Homo sapiens NUP43, Nucleoporin Nup43 [Q8NFH3] (entries 1 to 233 of 701)

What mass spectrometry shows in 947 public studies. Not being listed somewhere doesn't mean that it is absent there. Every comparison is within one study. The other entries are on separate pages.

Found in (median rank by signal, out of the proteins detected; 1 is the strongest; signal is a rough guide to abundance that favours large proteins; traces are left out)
OV231 cells	rank 920 of 7200 (1 study)
HEK293T cells (Homo sapiens with Severe acute respiratory syndrome coronavirus 2)	rank 800 of 5200 (1 study)
jejunal enteroids	rank 940 of 6700 (1 study)
PEO1 cells	rank 970 of 6300 (1 study)
KM12 cells	rank 1100 of 6700 (1 study)
HMC3 cells	rank 1200 of 8100 (2 studies, 810 to 1600)
CD4+ T cells	rank 1200 of 7700 (2 studies, 570 to 1900)
OV81.2 cells	rank 1200 of 7200 (1 study)
NLF cells	rank 900 of 3600 (1 study)
trophectoderm-like cells	rank 1400 of 8600 (1 study)
T-REx-293 cells	rank 1300 of 7100 (2 studies, 1200 to 1400)
iPSC-derived cardiomyocyte differentiation culture	rank 1000 of 4400 (1 study)
1321N1 cells	rank 1600 of 11000 (1 study)
H1299 cells	rank 1300 of 7300 (3 studies, 1300 to 1800)
LM3 cells	rank 1200 of 5300 (1 study)
Flp-In 293 cells	rank 1400 of 7700 (1 study)
blastocyst	rank 1200 of 5800 (1 study)
HEK293A cells	rank 1100 of 4400 (1 study)
K562 cells	rank 1300 of 5900 (22 studies, middle half 1100 to 1500)
hESC-derived organoids	rank 1400 of 7200 (1 study)
SaOS-2 cells	rank 1200 of 5400 (2 studies, 490 to 1900)
HK-2 cells	rank 1100 of 4600 (2 studies, 1100 to 1200)
SU-DIPGXIII cells	rank 860 of 2600 (1 study)
jejunal mucosa	rank 1400 of 6400 (1 study)
PSN1 cells	rank 1600 of 8900 (1 study)
LUHMES cells	rank 1200 of 4700 (2 studies, 1000 to 1300)
mammary xenograft tumor (Homo sapiens with Mus musculus)	rank 1600 of 8100 (1 study)
lymphoma cell lines	rank 1700 of 9100 (1 study)
EA.hy926 cells	rank 1500 of 7900 (2 studies, 1400 to 1700)
NBL-S cells	rank 1100 of 3900 (1 study)
MOLM-13 cells	rank 1200 of 4800 (4 studies, 240 to 1800)
colon cancer cells	rank 1400 of 6100 (1 study)
HL-60 cells	rank 1300 of 5400 (5 studies, 820 to 1600)
143B cells	rank 1300 of 4500 (1 study)
BeWo b30 cells	rank 1200 of 4000 (1 study)
prostate cancer organoids	rank 1600 of 7100 (1 study)
TIG-3 cells	rank 1500 of 6700 (1 study)
SK-N-BE(2)-C cells	rank 1300 of 4700 (1 study)
UM-UC-3 cells	rank 1200 of 4100 (2 studies, 1000 to 1400)
Huh7 cells	rank 1600 of 7300 (10 studies, middle half 1300 to 2100)
Kasumi-1 cells	rank 1400 of 5200 (2 studies, 900 to 1900)
LP-1 cells	rank 1700 of 8100 (1 study)
NCI-H23 cells	rank 1400 of 5400 (2 studies, 970 to 1900)
UT-7 cells	rank 1500 of 5900 (1 study)
induced pluripotent stem cells	rank 1700 of 7300 (17 studies, middle half 1400 to 2300)
MEG-01 cells	rank 1700 of 7300 (2 studies, 1500 to 1900)
CHLA-266 cells	rank 1000 of 2700 (1 study)
acute myeloid leukemia cells	rank 1300 of 4300 (1 study)
A431 cells	rank 1800 of 7900 (3 studies, 1500 to 2700)
Huh7 xenograft tumor (Homo sapiens with Mus musculus)	rank 1300 of 4400 (1 study)
293T cells (Homo sapiens with Severe acute respiratory syndrome coronavirus 2)	rank 1800 of 7600 (1 study)
HEK293 cells	rank 1600 of 6000 (47 studies, middle half 1300 to 2100)
stem cell-derived islets	rank 1400 of 4700 (1 study)
brain endothelial cells	rank 1900 of 8500 (1 study)
293T cells	rank 1500 of 5400 (2 studies, 1200 to 1800)
iPSC-derived cardiac cells	rank 1700 of 6800 (1 study)
tumor-associated macrophages	rank 1400 of 4700 (2 studies, 1000 to 1800)
H460 cells	rank 1400 of 4800 (2 studies)
MM6 cells	rank 1600 of 5900 (1 study)
U-87 MG cells	rank 1800 of 7900 (2 studies, 1700 to 1900)
Huh7 cells (Homo sapiens with Poliovirus)	rank 870 of 1800 (1 study)
iPSC-derived midbrain progenitor cells	rank 1700 of 6700 (1 study)
OVCAR-3 cells	rank 1900 of 8700 (2 studies, 1300 to 2600)
A2780 cells	rank 1600 of 6100 (4 studies, 1200 to 2800)
HEK293 Flp-In cells	rank 1900 of 8400 (1 study)
NCI-H292 cells	rank 1600 of 6000 (1 study)
HaCaT cells	rank 1700 of 6600 (5 studies, 630 to 3700)
Jurkat cells	rank 1700 of 6300 (16 studies, middle half 1500 to 1900)
glioma stem cells	rank 2000 of 8500 (2 studies, 1700 to 2200)
EBC-1 cells	rank 1500 of 5000 (2 studies, 830 to 2200)
OECM-1 cells	rank 1800 of 6700 (1 study)
brainstem organoids	rank 1200 of 3000 (1 study)
MV4-11 cells	rank 1800 of 6700 (5 studies, 1200 to 2100)
HD-MB03 cells	rank 1400 of 4300 (2 studies)
HEK293T cells	rank 1600 of 5500 (41 studies, middle half 1200 to 2000)
kidney endothelial cells	rank 2000 of 8500 (1 study)
IMR-32 cells	rank 1200 of 3200 (1 study)
intestine	rank 1100 of 2600 (1 study)
KG-1 cells	rank 1700 of 6000 (1 study)
SNU-387 cells	rank 1700 of 6300 (2 studies, 1400 to 2100)
HAP1 cells	rank 1800 of 7000 (12 studies, middle half 1400 to 2300)
Huh7 cells (Homo sapiens with Dengue virus)	rank 940 of 1800 (1 study)
coronary artery endothelial cells	rank 1400 of 3900 (2 studies)
2-cell embryo	rank 1700 of 6100 (1 study)
KG-1a cells	rank 1700 of 6000 (1 study)
lung endothelial cells	rank 2000 of 8500 (1 study)
Mono-Mac-6 cells	rank 1700 of 6000 (1 study)
H441 cells	rank 2000 of 7700 (2 studies, 1900 to 2000)
aortic endothelial cells	rank 2100 of 8600 (1 study)
medulloblastoma tumor	rank 2000 of 8300 (1 study)
HUVEC-CS cells	rank 1700 of 5900 (1 study)
PLB-985 cells	rank 1700 of 5900 (1 study)
skin tumor	rank 1800 of 6500 (1 study)
OPM-2 cells	rank 2000 of 8100 (1 study)
Expi293F cells	rank 1300 of 3400 (1 study)
EOL-1 cells	rank 1700 of 5900 (1 study)
colorectal cancer organoids	rank 1800 of 6200 (3 studies, 560 to 2800)
Caco-2 cells	rank 1700 of 5700 (4 studies, 1000 to 4500)
SiHa cells (Homo sapiens with Human papillomavirus type 16)	rank 1400 of 3900 (1 study)
medulloblastoma	rank 2000 of 7700 (2 studies)
1411H cells	rank 1000 of 2100 (1 study)
Huh7 cells (Homo sapiens with Zika virus)	rank 970 of 1800 (1 study)
LS180 cells	rank 2400 of 11000 (1 study)
RD cells	rank 2000 of 7700 (2 studies, 1900 to 2100)
D283 Med cells	rank 2300 of 9600 (1 study)
internal thoracic artery endothelial cells	rank 1300 of 3000 (1 study)
HEL92.1.7 cells	rank 1800 of 5800 (1 study)
Huh-7 Lunet cells	rank 1200 of 2700 (1 study)
peripheral blood leukocytes	rank 1500 of 4100 (1 study)
A549-ACE2 cells (Homo sapiens with Severe acute respiratory syndrome coronavirus 2)	rank 1800 of 5700 (3 studies, 1600 to 3900)
EGI-1 cells	rank 1800 of 5800 (1 study)
SKM-1 cells	rank 1800 of 6000 (1 study)
COR-L24 cells	rank 2200 of 8500 (1 study)
C-28/I2 cells	rank 1500 of 3800 (1 study)
HMy2.C1R cells	rank 2100 of 7700 (1 study)
LPS141 cells	rank 1900 of 6600 (1 study)
SW1463 cells	rank 2200 of 8600 (1 study)
OCI-AML5 cells	rank 1800 of 5900 (1 study)
MelJuSo cells	rank 2000 of 6700 (1 study)
embryonic stem cells	rank 2000 of 7100 (6 studies, 800 to 3400)
HBLAK cells	rank 1200 of 2400 (1 study)
PEER cells	rank 1400 of 3400 (1 study)
iPSC-derived cardiomyocytes	rank 1900 of 6400 (4 studies, 1500 to 4200)
prostate cancer cells	rank 2200 of 8400 (2 studies, 2100 to 2400)
CD8+ T cells	rank 1300 of 2900 (1 study)
endometrium	rank 1500 of 4000 (1 study)
blood outgrowth endothelial cells	rank 2200 of 8300 (1 study)
AC16 cells	rank 1900 of 6500 (2 studies, 1800 to 2100)
HGEK-16 gingival keratinocytes (Homo sapiens with Aggregatibacter aphrophilus)	rank 1400 of 3300 (1 study)
liver endothelial cells	rank 2200 of 8400 (1 study)
RS4;11 cells	rank 1800 of 5800 (1 study)
iPSC-derived myoblasts	rank 1800 of 5700 (1 study)
UMRC-2 cells	rank 1200 of 2400 (1 study)
BEAS-2B cells	rank 1800 of 5200 (2 studies, 1300 to 2200)
teratoma	rank 1400 of 3400 (1 study)
LS174T cells	rank 1900 of 6000 (1 study)
HBEC3-KT cells	rank 1700 of 4600 (1 study)
H4 cells	rank 1800 of 5100 (1 study)
T24 cells	rank 1300 of 3000 (3 studies, 360 to 2600)
SF188 cells	rank 1300 of 2800 (1 study)
KYSE-270 cells	rank 2200 of 8300 (1 study)
pancreatic cancer cells	rank 1900 of 6300 (3 studies, 1300 to 2500)
ML-2 cells	rank 1900 of 5800 (1 study)
HepG2 cells	rank 1900 of 6200 (19 studies, middle half 1700 to 2300)
iPSC-derived neurons	rank 2100 of 7500 (4 studies, 820 to 3800)
A549-ACE2 cells (Homo sapiens with Severe acute respiratory syndrome-related coronavirus)	rank 1900 of 5700 (1 study)
gastric cancer cell lines	rank 2100 of 7500 (1 study)
MFM223 and MDA-MB-231 cells	rank 2100 of 6900 (1 study)
colon organoids	rank 2200 of 7500 (1 study)
LN-229 cells	rank 1300 of 2900 (1 study)
BT40 cells	rank 1700 of 4600 (1 study)
cardiac endothelial cells	rank 2300 of 8400 (1 study)
QBI-293 cells	rank 2100 of 7000 (1 study)
frontal lobe	rank 1300 of 2900 (1 study)
BJ-5ta cells	rank 2000 of 6400 (1 study)
SET-2 cells	rank 1900 of 5900 (1 study)
KARPAS-45 cells	rank 1500 of 3400 (1 study)
iPSC-derived podocytes	rank 1500 of 3400 (1 study)
LS1034 cells	rank 2200 of 7900 (1 study)
Panc-1 cells	rank 2000 of 6600 (5 studies, 1600 to 3800)
786-O cells	rank 1000 of 1600 (1 study)
SIG-M5 cells	rank 1900 of 5800 (1 study)
neuroblastoma cells	rank 1600 of 3800 (1 study)
Ramos cells	rank 1700 of 4500 (5 studies, 1500 to 2700)
HGEK-16 gingival keratinocytes (Homo sapiens with Aggregatibacter actinomycetemcomitans)	rank 1500 of 3300 (1 study)
HGEK-16 gingival keratinocytes (Homo sapiens with Aggregatibacter aphrophilus with Aggregatibacter actinomycetemcomitans)	rank 1500 of 3300 (1 study)
astrocytes (Homo sapiens with Human immunodeficiency virus 1 with Severe acute respiratory syndrome coronavirus 2)	rank 1900 of 5600 (1 study)
ALL-SIL cells	rank 1500 of 3300 (1 study)
A549-ACE2 cells	rank 1900 of 5700 (3 studies, 1600 to 4000)
SW480 cells	rank 2100 of 6700 (8 studies, middle half 1900 to 3100)
neural stem cells	rank 2300 of 8400 (2 studies, 2000 to 2700)
bladder cancer cell lines	rank 1800 of 4900 (1 study)
MAST109 cells	rank 2400 of 8700 (1 study)
HEL cells	rank 1900 of 5500 (1 study)
SK-MEL-239 cells	rank 1800 of 4700 (1 study)
NT2-D1 cells	rank 1800 of 4800 (1 study)
astrocytes (Homo sapiens with Severe acute respiratory syndrome coronavirus 2)	rank 1900 of 5600 (1 study)
NB1 cells	rank 2400 of 8300 (2 studies, 2100 to 2600)
DKFZ-BT40 cells	rank 1900 of 5600 (1 study)
NB4 cells	rank 1800 of 4900 (2 studies)
lentoid bodies	rank 2400 of 8700 (1 study)
HT-1080 cells	rank 2100 of 6600 (4 studies, 1200 to 3600)
bronchial epithelial cells (Homo sapiens with Severe acute respiratory syndrome-related coronavirus)	rank 1900 of 5400 (1 study)
ECRF24 cells	rank 1500 of 3300 (1 study)
peripheral blood mononuclear cells	rank 2000 of 5900 (2 studies, 1500 to 2500)
endothelial colony forming cells	rank 2400 of 8300 (1 study)
SK-MEL-2 cells	rank 2100 of 6600 (1 study)
SCaBER cells	rank 1900 of 5400 (1 study)
THP-1 cells (Homo sapiens with Semliki Forest virus)	rank 1800 of 4900 (1 study)
VCaP cells	rank 2100 of 6300 (2 studies, 1600 to 2500)
BE(2)-C cells	rank 1900 of 5400 (2 studies, 1600 to 2300)
Mast97 cells	rank 2500 of 8700 (1 study)
AML cells	rank 2000 of 6000 (3 studies, 1600 to 2700)
neutrophils	rank 1900 of 5000 (1 study)
HGEK-16 gingival keratinocytes	rank 1500 of 3100 (1 study)
A673 cells	rank 2000 of 5900 (2 studies, 1600 to 2500)
Calu-3 cells	rank 2300 of 7400 (2 studies, 2000 to 2600)
Hs 578T cells	rank 2000 of 5600 (2 studies, 1000 to 3000)
SK-MEL-28 cells	rank 2200 of 7000 (2 studies, 2200 to 2300)
ventricular zone	rank 1400 of 2600 (1 study)
IMR-90 cells	rank 2300 of 7500 (1 study)
P12-ICHIKAWA cells	rank 1600 of 3300 (1 study)
SW620 cells	rank 2200 of 6500 (5 studies, 1600 to 3300)
CCRF-CEM cells	rank 1600 of 3600 (1 study)
pluripotent stem cells	rank 2000 of 5600 (1 study)
bronchial epithelial cells (Homo sapiens with Severe acute respiratory syndrome coronavirus 2)	rank 2000 of 5400 (1 study)
SK-N-BE(2) cells	rank 2200 of 6600 (2 studies, 2100 to 2300)
lung adenocarcinoma cells	rank 2300 of 7100 (2 studies, 1500 to 3100)
U251 cells	rank 2000 of 5400 (3 studies, 1500 to 2500)
AML blasts	rank 2100 of 5800 (2 studies, 1400 to 2700)
ERα-CALUX cells	rank 1900 of 4700 (1 study)
Caki-1 cells	rank 1400 of 2800 (2 studies, 1400 to 1500)
MUTZ-3 cells	rank 1800 of 4200 (1 study)
iPSC-derived endothelial cells	rank 2300 of 6700 (1 study)
SU.86.86 cells	rank 2400 of 7900 (1 study)
HSMM-C3 cells	rank 1800 of 4100 (1 study)
WM239A cells	rank 2300 of 7200 (1 study)
DKFZ-BT66 cells	rank 2100 of 5700 (1 study)
leukemic stem/progenitor cells	rank 2500 of 7800 (1 study)
skin	rank 1900 of 4700 (5 studies, 1700 to 3500)
H1688 cells	rank 1300 of 2200 (1 study)
Burkitt lymphoma tumor	rank 1900 of 4900 (1 study)
kidney organoids	rank 1700 of 3800 (2 studies, 1700 to 1800)
SH-SY5Y cells	rank 2400 of 7500 (12 studies, middle half 2200 to 3100)
Hep3B2.1-7 cells	rank 2300 of 6600 (1 study)
patient-derived glioblastoma cells	rank 1800 of 4100 (1 study)
RH36 cells	rank 1800 of 4300 (1 study)
HCT116 cells	rank 2100 of 5400 (29 studies, middle half 1700 to 2400)
OCI-AML3 cells	rank 1900 of 4300 (3 studies, 1500 to 2000)
OCI-AML2 cells	rank 2000 of 5200 (2 studies, 1800 to 2300)
bronchial epithelial cells	rank 2100 of 5500 (1 study)
CHP-212 cells	rank 1200 of 1900 (1 study)
bone marrow stromal stem cells	rank 1700 of 3700 (1 study)